DKKL1 – Dickkopf-like protein 1 in Homo sapiens

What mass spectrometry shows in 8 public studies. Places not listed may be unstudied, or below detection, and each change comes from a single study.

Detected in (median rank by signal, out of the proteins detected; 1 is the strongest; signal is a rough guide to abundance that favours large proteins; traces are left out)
- sperm; rank 990 of 4500 (6 studies, 300 to 2300)
- kidney tubules; rank 1500 of 5000 (1 study)
- testis; rank 2800 of 5700 (1 study)